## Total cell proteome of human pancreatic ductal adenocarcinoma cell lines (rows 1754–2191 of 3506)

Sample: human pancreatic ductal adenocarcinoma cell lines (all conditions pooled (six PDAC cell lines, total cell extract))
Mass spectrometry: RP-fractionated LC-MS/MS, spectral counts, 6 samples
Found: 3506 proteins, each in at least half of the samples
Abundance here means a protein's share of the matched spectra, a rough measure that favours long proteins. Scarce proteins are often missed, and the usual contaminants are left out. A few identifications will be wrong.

1754. RBM12 [Q9NTZ6] | 65 ppm
1755. CCDC50 [Q8IVM0] | 65 ppm
1756. PPP4R2 [Q9NY27] | 65 ppm
1757. RMDN1 [Q96DB5] | 65 ppm
1758. DAP3 [P51398] | 65 ppm
1759. GLS [O94925] | 65 ppm
1760. IRF3 [Q14653] | 65 ppm
1761. TOLLIP [Q9H0E2] | 65 ppm
1762. WDR18 [Q9BV38] | 65 ppm, detected in 4 of 6
1763. GIPC1 [O14908] | 65 ppm
1764. MSMO1 [Q15800] | 65 ppm
1765. BCAT2 [O15382] | 64 ppm, detected in 5 of 6
1766. PLCB3 [Q01970] | 64 ppm
1767. PPIL3 [Q9H2H8] | 64 ppm, detected in 5 of 6
1768. TJAP1 [Q5JTD0] | 64 ppm
1769. NT5DC1 [Q5TFE4] | 64 ppm
1770. TWF1 [Q12792] | 64 ppm
1771. CHLSN [Q9BRJ6] | 64 ppm
1772. OXCT1 [P55809] | 64 ppm, detected in 4 of 6
1773. PDZD11 [Q5EBL8] | 64 ppm, detected in 5 of 6
1774. RPAP3 [Q9H6T3] | 64 ppm, detected in 5 of 6
1775. QDPR [P09417] | 64 ppm, detected in 5 of 6
1776. DNPEP [Q9ULA0] | 64 ppm, detected in 5 of 6
1777. KLC2 [Q9H0B6] | 64 ppm
1778. SLC25A11 [Q02978] | 64 ppm
1779. MRPS7 [Q9Y2R9] | 64 ppm, detected in 5 of 6
1780. COPA [P53621] | 64 ppm, detected in 5 of 6
1781. NIFK [H7BZL0] | 63 ppm
1782. NT5C3A [Q9H0P0] | 63 ppm, detected in 4 of 6
1783. RWDD1 [Q9H446] | 63 ppm, detected in 5 of 6
1784. SORBS3 [O60504] | 63 ppm, detected in 5 of 6
1785. PUDP [Q08623] | 63 ppm, detected in 4 of 6
1786. BET1 [O15155] | 63 ppm, detected in 5 of 6
1787. PSMG1 [O95456] | 63 ppm, detected in 4 of 6
1788. CYP2S1 [Q96SQ9] | 63 ppm, detected in 5 of 6
1789. TIMP2 [P16035] | 63 ppm, detected in 4 of 6
1790. TRIM16 [O95361] | 63 ppm, detected in 5 of 6
1791. HSF1 [Q00613] | 62 ppm
1792. METAP1 [P53582] | 62 ppm, detected in 5 of 6
1793. GCN1 [Q92616] | 62 ppm, detected in 5 of 6
1794. CLPTM1 [O96005] | 62 ppm
1795. MRPS17 [Q9Y2R5] | 62 ppm, detected in 5 of 6
1796. RBM17 [Q96I25] | 62 ppm, detected in 5 of 6
1797. SCAMP3 [O14828] | 62 ppm
1798. TMX4 [Q9H1E5] | 62 ppm
1799. DERPC [P0CG12] | 62 ppm, detected in 5 of 6
1800. C8orf82 [Q6P1X6] | 62 ppm
1801. FARSA [Q9Y285] | 62 ppm
1802. IDH3G [P51553] | 62 ppm
1803. ZFR [Q96KR1] | 61 ppm
1804. HMBS [P08397] | 61 ppm
1805. SSR1 [P43307] | 61 ppm, detected in 4 of 6
1806. RSL1D1 [O76021] | 61 ppm, detected in 5 of 6
1807. NUP54 [Q7Z3B4] | 61 ppm
1808. BCAP29 [Q9UHQ4] | 61 ppm, detected in 4 of 6
1809. FKBP10 [Q96AY3] | 61 ppm
1810. MYO1E [Q12965] | 61 ppm, detected in 5 of 6
1811. CLNS1A [P54105] | 61 ppm
1812. ALDH18A1 [P54886] | 61 ppm
1813. CORO7 [P57737] | 61 ppm
1814. DIDO1 [Q9BTC0] | 61 ppm, detected in 5 of 6
1815. COX6A1 [P12074] | 61 ppm
1816. NUDT1 [P36639] | 61 ppm
1817. NDUFA2 [O43678] | 61 ppm
1818. DAXX [Q9UER7] | 61 ppm
1819. CDC73 [Q6P1J9] | 61 ppm
1820. TMEM109 [Q9BVC6] | 61 ppm
1821. MRPL54 [Q6P161] | 61 ppm
1822. CES2 [O00748] | 61 ppm, detected in 3 of 6
1823. OCIAD1 [Q9NX40] | 61 ppm, detected in 5 of 6
1824. RAB8A [P61006] | 61 ppm, detected in 5 of 6
1825. HDDC2 [Q7Z4H3] | 60 ppm
1826. PPFIA1 [Q13136] | 60 ppm, detected in 4 of 6
1827. NUP62 [P37198] | 60 ppm
1828. NELFA [Q9H3P2] | 60 ppm
1829. NQO2 [P16083] | 60 ppm, detected in 4 of 6
1830. ERBIN [Q96RT1] | 60 ppm, detected in 5 of 6
1831. PTRH2 [Q9Y3E5] | 60 ppm
1832. IFI16 [Q16666] | 60 ppm, detected in 3 of 6
1833. ZPR1 [O75312] | 60 ppm
1834. CD2BP2 [O95400] | 60 ppm, detected in 5 of 6
1835. LPCAT2 [Q7L5N7] | 60 ppm, detected in 5 of 6
1836. COPB2 [P35606] | 60 ppm, detected in 4 of 6
1837. HIKESHI [Q53FT3] | 60 ppm
1838. AP2A1 [O95782] | 59 ppm, detected in 5 of 6
1839. XRCC1 [P18887] | 59 ppm
1840. GALNS [P34059] | 59 ppm, detected in 5 of 6
1841. COL17A1 [Q9UMD9] | 59 ppm, detected in 5 of 6
1842. STK24 [Q9Y6E0] | 59 ppm, detected in 4 of 6
1843. IKBKG [Q9Y6K9] | 59 ppm, detected in 5 of 6
1844. LIMS1 [P48059] | 59 ppm, detected in 4 of 6
1845. MTHFS [P49914] | 59 ppm
1846. SLC7A5 [Q01650] | 59 ppm
1847. MPZL1 [O95297] | 59 ppm, detected in 5 of 6
1848. RDH11 [Q8TC12] | 59 ppm
1849. VMA21 [Q3ZAQ7] | 59 ppm
1850. GCC1 [Q96CN9] | 59 ppm
1851. CALM1 [F1N6C0] | 58 ppm, detected in 4 of 6
1852. SNX6 [Q9UNH7] | 58 ppm, detected in 5 of 6
1853. UBXN4 [Q92575] | 58 ppm
1854. POLR2D [O15514] | 58 ppm
1855. AKAP8 [O43823] | 58 ppm, detected in 5 of 6
1856. RTF1 [Q92541] | 58 ppm
1857. ERG28 [Q9UKR5] | 58 ppm, detected in 5 of 6
1858. NELFB [Q8WX92] | 58 ppm
1859. LEMD3 [Q9Y2U8] | 58 ppm, detected in 5 of 6
1860. DHPS [P49366] | 58 ppm, detected in 5 of 6
1861. NUP85 [Q9BW27] | 58 ppm, detected in 4 of 6
1862. FOXK1 [P85037] | 58 ppm
1863. FDX1 [P10109] | 58 ppm, detected in 5 of 6
1864. TERF2IP [Q9NYB0] | 58 ppm
1865. MPRIP [Q6WCQ1] | 58 ppm, detected in 4 of 6
1866. RAP1BL [A6NIZ1] | 58 ppm, detected in 4 of 6
1867. RCC2 [Q9P258] | 58 ppm
1868. NUDT16 [Q96DE0] | 58 ppm
1869. NDUFS2 [O75306] | 58 ppm
1870. KRI1 [Q8N9T8] | 58 ppm, detected in 5 of 6
1871. SNRPA1 [P09661] | 58 ppm, detected in 5 of 6
1872. DR1 [Q01658] | 58 ppm, detected in 5 of 6
1873. IFT27 [Q9BW83] | 57 ppm
1874. NAA25 [Q14CX7] | 57 ppm
1875. C9orf78 [Q9NZ63] | 57 ppm
1876. ALAD [P13716] | 57 ppm, detected in 4 of 6
1877. NME3 [Q13232] | 57 ppm, detected in 4 of 6
1878. SNRNP70 [P08621] | 57 ppm, detected in 5 of 6
1879. ZNF622 [Q969S3] | 57 ppm
1880. BUD31 [P41223] | 57 ppm
1881. USP10 [Q14694] | 57 ppm, detected in 5 of 6
1882. PCBD2 [Q9H0N5] | 56 ppm, detected in 5 of 6
1883. NDE1 [Q9NXR1] | 56 ppm
1884. CD74 [P04233] | 56 ppm, detected in 3 of 6
1885. PLBD1 [Q6P4A8] | 56 ppm
1886. ACOT13 [Q9NPJ3] | 56 ppm
1887. KIAA1217 [Q5T5P2] | 56 ppm, detected in 5 of 6
1888. UQCRH [P07919] | 56 ppm
1889. NIT1 [Q86X76] | 56 ppm
1890. MTMR1 [Q13613] | 56 ppm, detected in 5 of 6
1891. ARFIP2 [P53365] | 56 ppm
1892. IFT25 [Q9Y547] | 56 ppm
1893. ACBD3 [Q9H3P7] | 55 ppm, detected in 4 of 6
1894. TNFAIP2 [Q03169] | 55 ppm
1895. ABI1 [Q8IZP0] | 55 ppm
1896. REEP3 [Q6NUK4] | 55 ppm
1897. MRPL40 [Q9NQ50] | 55 ppm
1898. PPP1R12C [Q9BZL4] | 55 ppm, detected in 4 of 6
1899. SAMHD1 [Q9Y3Z3] | 55 ppm, detected in 5 of 6
1900. MRPL39 [Q9NYK5] | 55 ppm, detected in 5 of 6
1901. RSU1 [Q15404] | 55 ppm
1902. NUDT4 [Q9NZJ9] | 55 ppm, detected in 4 of 6
1903. PTPN1 [P18031] | 55 ppm, detected in 4 of 6
1904. GMPPA [Q96IJ6] | 55 ppm, detected in 5 of 6
1905. GRSF1 [Q12849] | 55 ppm
1906. MAN2A1 [Q16706] | 55 ppm, detected in 4 of 6
1907. CPVL [Q9H3G5] | 55 ppm, detected in 3 of 6
1908. MRPS10 [P82664] | 55 ppm
1909. DNMT1 [P26358] | 55 ppm, detected in 5 of 6
1910. CCDC124 [Q96CT7] | 55 ppm
1911. MBD3 [O95983] | 55 ppm
1912. IFITM1 [P13164] | 55 ppm, detected in 5 of 6
1913. OXA1L [Q15070] | 55 ppm, detected in 4 of 6
1914. SF3B6 [Q9Y3B4] | 55 ppm, detected in 5 of 6
1915. VTA1 [Q9NP79] | 54 ppm, detected in 5 of 6
1916. REXO2 [Q9Y3B8] | 54 ppm, detected in 5 of 6
1917. KDM3B [Q7LBC6] | 54 ppm, detected in 5 of 6
1918. COLGALT1 [Q8NBJ5] | 54 ppm
1919. MGST2 [Q99735] | 54 ppm
1920. CASP8 [Q14790] | 54 ppm, detected in 5 of 6
1921. DHCR24 [Q15392] | 54 ppm
1922. TCEAL3 [Q969E4] | 54 ppm, detected in 5 of 6
1923. YKT6 [O15498] | 54 ppm
1924. MECP2 [P51608] | 54 ppm, detected in 4 of 6
1925. THOP1 [P52888] | 54 ppm
1926. DPP7 [Q9UHL4] | 54 ppm, detected in 4 of 6
1927. PRKRA [O75569] | 54 ppm
1928. NUDT2 [P50583] | 53 ppm
1929. STAM [Q92783] | 53 ppm
1930. PDS5A [Q29RF7] | 53 ppm, detected in 5 of 6
1931. UBE2G1 [P62253] | 53 ppm
1932. TIMM10 [P62072] | 53 ppm, detected in 5 of 6
1933. POLR2M [P0CAP2] | 53 ppm
1934. H2AC21 [Q8IUE6] | 53 ppm, detected in 4 of 6
1935. ELMO3 [Q96BJ8] | 53 ppm, detected in 4 of 6
1936. H6PD [O95479] | 53 ppm
1937. HNMT [P50135] | 53 ppm, detected in 4 of 6
1938. NUP160 [Q12769] | 53 ppm, detected in 5 of 6
1939. ZNF830 [Q96NB3] | 53 ppm, detected in 5 of 6
1940. TNIP1 [Q15025] | 53 ppm, detected in 5 of 6
1941. FTSJ3 [Q8IY81] | 52 ppm, detected in 5 of 6
1942. FMC1 [Q96HJ9] | 52 ppm, detected in 5 of 6
1943. SETSIP [P0DME0] | 52 ppm
1944. DYNC1H1 [Q14204] | 52 ppm, detected in 5 of 6
1945. MRPS26 [Q9BYN8] | 52 ppm, detected in 5 of 6
1946. MTX1 [Q13505] | 52 ppm
1947. DYNC1I2 [Q13409] | 52 ppm, detected in 4 of 6
1948. URI1 [O94763] | 52 ppm
1949. TRIM47 [Q96LD4] | 52 ppm, detected in 4 of 6
1950. MRPS6 [P82932] | 52 ppm
1951. MAPK3 [P27361] | 52 ppm
1952. DDRGK1 [Q96HY6] | 52 ppm
1953. CD55 [P08174] | 52 ppm, detected in 3 of 6
1954. DNAJC2 [Q99543] | 52 ppm
1955. LDLR [P01130] | 52 ppm, detected in 3 of 6
1956. RUFY1 [Q96T51] | 51 ppm
1957. TRAPPC3 [O43617] | 51 ppm, detected in 5 of 6
1958. TXNDC9 [O14530] | 51 ppm
1959. HDGFL3 [Q9Y3E1] | 51 ppm, detected in 5 of 6
1960. BRIX1 [Q8TDN6] | 51 ppm
1961. GLTP [Q9NZD2] | 51 ppm, detected in 5 of 6
1962. PTK2 [Q05397] | 51 ppm
1963. CRYBG1 [Q9Y4K1] | 51 ppm, detected in 4 of 6
1964. ITGB6 [P18564] | 51 ppm, detected in 4 of 6
1965. ERGIC1 [Q969X5] | 51 ppm
1966. EBP [Q15125] | 51 ppm, detected in 5 of 6
1967. COQ9 [O75208] | 51 ppm
1968. NPC2 [P61916] | 51 ppm
1969. PRPF4 [O43172] | 51 ppm, detected in 5 of 6
1970. IFIT2 [P09913] | 51 ppm, detected in 4 of 6
1971. UBE2Z [Q9H832] | 51 ppm, detected in 5 of 6
1972. NDUFA9 [Q16795] | 51 ppm, detected in 5 of 6
1973. UBE2H [P62256] | 51 ppm
1974. COX20 [Q5RI15] | 51 ppm, detected in 4 of 6
1975. PARD3 [Q8TEW0] | 51 ppm, detected in 4 of 6
1976. GUK1 [Q16774] | 51 ppm, detected in 5 of 6
1977. U2SURP [O15042] | 51 ppm, detected in 5 of 6
1978. MRPL53 [Q96EL3] | 51 ppm, detected in 5 of 6
1979. CDK5RAP3 [Q96JB5] | 50 ppm, detected in 4 of 6
1980. RRP7A [Q9Y3A4] | 50 ppm, detected in 5 of 6
1981. MRPL47 [Q9HD33] | 50 ppm, detected in 5 of 6
1982. ITGA1 [P56199] | 50 ppm, detected in 5 of 6
1983. DPP4 [P27487] | 50 ppm, detected in 3 of 6
1984. MBD2 [Q9UBB5] | 50 ppm, detected in 5 of 6
1985. TAF7 [Q15545] | 50 ppm
1986. CHCHD2 [Q9Y6H1] | 50 ppm, detected in 5 of 6
1987. WTAP [Q15007] | 50 ppm
1988. RIDA [P52758] | 50 ppm
1989. GALNT2 [Q10471] | 50 ppm, detected in 4 of 6
1990. POGLUT3 [Q7Z4H8] | 50 ppm
1991. MRC2 [Q9UBG0] | 50 ppm, detected in 3 of 6
1992. NDRG2 [Q9UN36] | 50 ppm, detected in 4 of 6
1993. MDK [P21741] | 50 ppm, detected in 5 of 6
1994. RAC2 [P15153] | 49 ppm, detected in 3 of 6
1995. NDUFB6 [O95139] | 49 ppm, detected in 5 of 6
1996. PITHD1 [Q9GZP4] | 49 ppm
1997. Q6ZSR9 (Uncharacterized protein FLJ45252) | 49 ppm, detected in 5 of 6
1998. RRS1 [Q15050] | 49 ppm
1999. CRIP1 [P50238] | 49 ppm, detected in 4 of 6
2000. POMP [Q9Y244] | 49 ppm, detected in 4 of 6
2001. SCARB2 [Q14108] | 49 ppm, detected in 4 of 6
2002. HAT1 [O14929] | 48 ppm, detected in 5 of 6
2003. COX19 [Q49B96] | 48 ppm
2004. GPALPP1 [Q8IXQ4] | 48 ppm, detected in 5 of 6
2005. FAF2 [Q96CS3] | 48 ppm, detected in 5 of 6
2006. NRBP1 [Q9UHY1] | 48 ppm
2007. GATD1 [Q8NB37] | 48 ppm
2008. MINPP1 [Q9UNW1] | 48 ppm, detected in 4 of 6
2009. FNBP1L [Q5T0N5] | 48 ppm, detected in 5 of 6
2010. P4HA2 [O15460] | 48 ppm, detected in 5 of 6
2011. SH2D4A [Q9H788] | 48 ppm, detected in 5 of 6
2012. ZDHHC5 [Q9C0B5] | 48 ppm
2013. SUPT4H1 [P63272] | 48 ppm
2014. C5orf22 [Q49AR2] | 48 ppm
2015. BRD4 [O60885] | 48 ppm, detected in 5 of 6
2016. TOP1 [P11387] | 48 ppm, detected in 4 of 6
2017. TOM1 [O60784] | 48 ppm
2018. ATP6V1B2 [P21281] | 48 ppm, detected in 4 of 6
2019. KIAA1671 [Q9BY89] | 48 ppm
2020. BCL9L [Q86UU0] | 48 ppm, detected in 5 of 6
2021. MYL6B [P14649] | 48 ppm
2022. TBC1D13 [Q9NVG8] | 48 ppm
2023. LMCD1 [Q9NZU5] | 48 ppm, detected in 3 of 6
2024. EIF4G3 [O43432] | 48 ppm, detected in 4 of 6
2025. STXBP2 [Q15833] | 48 ppm, detected in 4 of 6
2026. ZNF207 [O43670] | 48 ppm
2027. MCCC2 [Q9HCC0] | 48 ppm, detected in 5 of 6
2028. RBMS1 [P29558] | 48 ppm, detected in 5 of 6
2029. ITPRID2 [P28290] | 48 ppm, detected in 5 of 6
2030. PRPF31 [Q8WWY3] | 48 ppm
2031. SLC25A1 [P53007] | 48 ppm
2032. TBRG4 [Q969Z0] | 48 ppm
2033. ADO [Q96SZ5] | 48 ppm, detected in 5 of 6
2034. TACC1 [O75410] | 48 ppm, detected in 5 of 6
2035. SRSF3 [P84103] | 48 ppm, detected in 5 of 6
2036. MRGBP [Q9NV56] | 48 ppm, detected in 5 of 6
2037. COL6A1 [P12109] | 47 ppm, detected in 5 of 6
2038. DNM2 [P50570] | 47 ppm, detected in 5 of 6
2039. EGLN1 [Q9GZT9] | 47 ppm, detected in 5 of 6
2040. IRF2BP1 [Q8IU81] | 47 ppm, detected in 4 of 6
2041. MOB1B [Q7L9L4] | 47 ppm
2042. MRPL37 [Q9BZE1] | 47 ppm
2043. PDHX [O00330] | 47 ppm, detected in 4 of 6
2044. VAMP3 [Q15836] | 47 ppm, detected in 3 of 6
2045. HLA-F [P30511] | 47 ppm, detected in 5 of 6
2046. RABGGTA [Q92696] | 47 ppm, detected in 4 of 6
2047. RBM47 [A0AV96] | 47 ppm, detected in 3 of 6
2048. ATG7 [O95352] | 47 ppm, detected in 5 of 6
2049. ADISSP [Q9GZN8] | 47 ppm
2050. COMMD2 [Q86X83] | 47 ppm
2051. VIL1 [P09327] | 47 ppm, detected in 3 of 6
2052. CCDC97 [Q96F63] | 47 ppm
2053. NDUFS5 [O43920] | 47 ppm
2054. PYGO2 [Q9BRQ0] | 47 ppm
2055. MOSPD2 [Q8NHP6] | 47 ppm
2056. PGAM5 [Q96HS1] | 47 ppm
2057. SRPRA [P08240] | 47 ppm, detected in 4 of 6
2058. MTA2 [O94776] | 47 ppm
2059. MYADM [Q96S97] | 47 ppm, detected in 5 of 6
2060. DLGAP4 [Q9Y2H0] | 46 ppm
2061. SELENBP1 [Q13228] | 46 ppm, detected in 3 of 6
2062. GMFG [O60234] | 46 ppm, detected in 3 of 6
2063. ZCCHC8 [Q6NZY4] | 46 ppm, detected in 4 of 6
2064. HYPK [Q9NX55] | 46 ppm
2065. TRIR [Q9BQ61] | 46 ppm, detected in 4 of 6
2066. BAK1 [Q16611] | 46 ppm
2067. AGK [Q53H12] | 46 ppm
2068. GOPC [Q9HD26] | 46 ppm
2069. PUS1 [Q9Y606] | 46 ppm
2070. TJP3 [O95049] | 46 ppm, detected in 3 of 6
2071. ARHGEF1 [Q92888] | 46 ppm, detected in 4 of 6
2072. PTPRF [P10586] | 46 ppm, detected in 3 of 6
2073. EHBP1L1 [Q8N3D4] | 46 ppm, detected in 4 of 6
2074. LZTFL1 [Q9NQ48] | 46 ppm
2075. REEP6 [Q96HR9] | 46 ppm
2076. SEC62 [Q99442] | 46 ppm, detected in 5 of 6
2077. RAB5A [P20339] | 46 ppm
2078. FADS2 [O95864] | 46 ppm, detected in 5 of 6
2079. CHMP5 [Q9NZZ3] | 46 ppm
2080. FLYWCH2 [Q96CP2] | 45 ppm
2081. GM2A [P17900] | 45 ppm
2082. USO1 [O60763] | 45 ppm, detected in 5 of 6
2083. MAP2K1 [Q02750] | 45 ppm, detected in 4 of 6
2084. MGLL [Q99685] | 45 ppm, detected in 4 of 6
2085. STK26 [Q9P289] | 45 ppm, detected in 5 of 6
2086. ARID1B [Q8NFD5] | 45 ppm, detected in 5 of 6
2087. GYG1 [P46976] | 45 ppm, detected in 4 of 6
2088. STK10 [O94804] | 45 ppm
2089. CPD [O75976] | 45 ppm, detected in 4 of 6
2090. MAD1L1 [Q9Y6D9] | 45 ppm, detected in 5 of 6
2091. PDCL3 [Q9H2J4] | 45 ppm, detected in 5 of 6
2092. LIMD1 [Q9UGP4] | 45 ppm, detected in 5 of 6
2093. PCBP3 [P57721] | 45 ppm
2094. PPP2R1B [P30154] | 45 ppm, detected in 4 of 6
2095. H1-3 [P16402] | 45 ppm, detected in 3 of 6
2096. CLIC5 [Q9NZA1] | 45 ppm, detected in 3 of 6
2097. DAP [P51397] | 45 ppm
2098. PPP1R13L [Q8WUF5] | 45 ppm, detected in 5 of 6
2099. ELOVL5 [Q9NYP7] | 45 ppm, detected in 4 of 6
2100. SRP54 [P61011] | 45 ppm, detected in 4 of 6
2101. POLR2H [P52434] | 45 ppm, detected in 5 of 6
2102. LMO7 [Q8WWI1] | 45 ppm, detected in 4 of 6
2103. SIN3A [Q96ST3] | 45 ppm, detected in 4 of 6
2104. TACC3 [Q9Y6A5] | 44 ppm, detected in 5 of 6
2105. CUL4A [Q13619] | 44 ppm
2106. DPYSL3 [Q14195] | 44 ppm, detected in 3 of 6
2107. MSRB2 [Q9Y3D2] | 44 ppm, detected in 5 of 6
2108. RAI14 [Q9P0K7] | 44 ppm, detected in 4 of 6
2109. RPL37A [P61513] | 44 ppm, detected in 5 of 6
2110. ZFYVE19 [Q96K21] | 44 ppm
2111. CARS2 [Q9HA77] | 44 ppm, detected in 5 of 6
2112. MRPL28 [Q13084] | 44 ppm, detected in 5 of 6
2113. VPS26A [O75436] | 44 ppm
2114. SRSF11 [Q05519] | 44 ppm, detected in 5 of 6
2115. CPPED1 [Q9BRF8] | 44 ppm
2116. RPS27L [Q71UM5] | 44 ppm, detected in 5 of 6
2117. HYI [Q5T013] | 44 ppm, detected in 4 of 6
2118. CRELD2 [Q6UXH1] | 44 ppm, detected in 5 of 6
2119. FAU [P62861] | 44 ppm
2120. ZRANB2 [O95218] | 44 ppm
2121. CISD1 [Q9NZ45] | 44 ppm
2122. CFB [P00751] | 44 ppm, detected in 5 of 6
2123. ATP5MG [O75964] | 44 ppm, detected in 4 of 6
2124. TTC9 [Q92623] | 44 ppm, detected in 4 of 6
2125. LARP4B [Q92615] | 44 ppm
2126. EDC4 [Q6P2E9] | 44 ppm, detected in 5 of 6
2127. ACOX3 [O15254] | 44 ppm, detected in 4 of 6
2128. LCLAT1 [Q6UWP7] | 44 ppm
2129. CTH [P32929] | 44 ppm, detected in 5 of 6
2130. RER1 [O15258] | 44 ppm, detected in 4 of 6
2131. ACADSB [P45954] | 44 ppm
2132. NFATC2IP [Q8NCF5] | 44 ppm
2133. RBM39 [Q14498] | 44 ppm, detected in 4 of 6
2134. CHID1 [Q9BWS9] | 44 ppm, detected in 5 of 6
2135. SRSF6 [Q13247] | 44 ppm, detected in 3 of 6
2136. BAG2 [O95816] | 44 ppm, detected in 4 of 6
2137. DAD1 [P61803] | 44 ppm, detected in 5 of 6
2138. ERGIC3 [Q9Y282] | 44 ppm, detected in 5 of 6
2139. BROX [Q5VW32] | 44 ppm, detected in 5 of 6
2140. SVIL [O95425] | 44 ppm, detected in 4 of 6
2141. MGMT [P16455] | 44 ppm, detected in 5 of 6
2142. LPCAT1 [Q8NF37] | 44 ppm, detected in 5 of 6
2143. RNASEH2C [Q8TDP1] | 44 ppm
2144. COMMD1 [Q8N668] | 43 ppm, detected in 5 of 6
2145. MRPL27 [Q9P0M9] | 43 ppm, detected in 5 of 6
2146. RNF114 [Q9Y508] | 43 ppm, detected in 5 of 6
2147. STARD10 [Q9Y365] | 43 ppm, detected in 4 of 6
2148. CCDC12 [Q8WUD4] | 43 ppm
2149. LSM6 [P62312] | 43 ppm, detected in 5 of 6
2150. MDC1 [Q14676] | 43 ppm, detected in 4 of 6
2151. SRRM1 [Q8IYB3] | 43 ppm, detected in 5 of 6
2152. CHMP4C [Q96CF2] | 43 ppm, detected in 4 of 6
2153. DNAJA3 [Q96EY1] | 43 ppm, detected in 5 of 6
2154. SAMD4B [Q5PRF9] | 43 ppm, detected in 4 of 6
2155. TOM1L1 [O75674] | 43 ppm, detected in 4 of 6
2156. PAXX [Q9BUH6] | 43 ppm
2157. MRPL16 [Q9NX20] | 43 ppm
2158. SPRYD4 [Q8WW59] | 43 ppm, detected in 5 of 6
2159. TOMM40 [O96008] | 43 ppm, detected in 5 of 6
2160. WBP4 [O75554] | 43 ppm, detected in 5 of 6
2161. ROCK2 [O75116] | 42 ppm, detected in 3 of 6
2162. UFL1 [O94874] | 42 ppm, detected in 4 of 6
2163. CEP170B [Q9Y4F5] | 42 ppm, detected in 4 of 6
2164. CTSL [P07711] | 42 ppm
2165. STX18 [Q9P2W9] | 42 ppm, detected in 5 of 6
2166. TMEM33 [P57088] | 42 ppm
2167. CD81 [P60033] | 42 ppm, detected in 4 of 6
2168. ZFPL1 [O95159] | 42 ppm, detected in 4 of 6
2169. COL18A1 [P39060] | 42 ppm, detected in 4 of 6
2170. SLTM [Q9NWH9] | 42 ppm, detected in 5 of 6
2171. MYO6 [Q9UM54] | 41 ppm, detected in 5 of 6
2172. DNASE2 [O00115] | 41 ppm, detected in 5 of 6
2173. RFC3 [P40938] | 41 ppm, detected in 5 of 6
2174. ZNF579 [K7EJF4] | 41 ppm, detected in 5 of 6
2175. MRPS9 [P82933] | 41 ppm, detected in 5 of 6
2176. DDI2 [Q5TDH0] | 41 ppm, detected in 5 of 6
2177. SNRNP200 [O75643] | 41 ppm, detected in 4 of 6
2178. FTO [Q9C0B1] | 41 ppm, detected in 5 of 6
2179. SERPINA3 [P01011] | 41 ppm, detected in 4 of 6
2180. RALB [P11234] | 41 ppm, detected in 5 of 6
2181. MXRA7 [P84157] | 41 ppm, detected in 4 of 6
2182. GEMIN2 [O14893] | 41 ppm, detected in 5 of 6
2183. PYCR1 [P32322] | 41 ppm, detected in 5 of 6
2184. RAB3D [O95716] | 41 ppm, detected in 5 of 6
2185. PRKAG1 [P54619] | 41 ppm
2186. TTN [Q8WZ42] | 41 ppm
2187. GPC1 [P35052] | 41 ppm, detected in 4 of 6
2188. UBE4A [Q14139] | 41 ppm, detected in 5 of 6
2189. TSC22D4 [Q9Y3Q8] | 41 ppm
2190. GATC [O43716] | 41 ppm, detected in 5 of 6
2191. ZFAND1 [Q8TCF1] | 41 ppm, detected in 5 of 6